## ADAMTS-like protein 3 (ADAMTSL3) in Homo sapiens [P82987]

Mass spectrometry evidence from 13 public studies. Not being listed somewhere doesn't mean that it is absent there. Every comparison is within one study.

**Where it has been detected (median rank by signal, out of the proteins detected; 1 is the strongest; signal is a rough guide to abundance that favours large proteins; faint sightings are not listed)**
• retinal pigment epithelium  #730 of 7100 (1 study)
• meninges  #1200 of 2800 (2 studies, 830 to 1600)
• iPSC-derived retinal pigment epithelium  #2200 of 7600 (1 study)
• carotid atherosclerotic plaque  #2400 of 4400 (1 study)
• heart left ventricle  #3200 of 5500 (1 study)
• thoracic aorta  #4400 of 6800 (1 study)

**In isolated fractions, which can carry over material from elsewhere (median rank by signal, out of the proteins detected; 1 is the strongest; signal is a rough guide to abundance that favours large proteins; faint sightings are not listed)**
• aorta, heparin cation exchange peak  #310 of 1900 (1 study)
• angular gyrus, sarkosyl-insoluble fraction  #2000 of 7500 (1 study)

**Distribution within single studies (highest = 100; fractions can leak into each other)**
• fractions of aorta: heparin cation exchange peak 100, whole extract 9, anion exchange late peak 2

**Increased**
• TGF-β1 (72 h) vs untreated — culture medium of human kidney PDGFRβ+ mesenchymal cells — 1.5-fold (n=3)

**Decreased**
• adrenocortical tumour vs normal adrenal tissue — adrenal gland tissue from children — 4.1-fold (n=32)
• about 31-33 weeks vs about 26 weeks of gestation — albumin-depleted amniotic fluid from pregnant women — 1.7-fold (n=7)
• subarachnoid hemorrhage vs control — cerebrospinal fluid from human patients — 2.3-fold (n=4)
• 12 h after enzymatic dissociation vs undissociated monolayer — human induced pluripotent stem cell-derived retinal pigment epithelium monolayers — 3.5-fold (n=3)
• 48 h after enzymatic dissociation vs undissociated monolayer — human induced pluripotent stem cell-derived retinal pigment epithelium monolayers — 3.4-fold (n=3)

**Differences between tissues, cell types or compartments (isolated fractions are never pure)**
• heparin cation exchange peak vs protein extract — guanidine-HCl extracts of thoracic aortic aneurysm tissue from patients — 9.4-fold higher (n=4)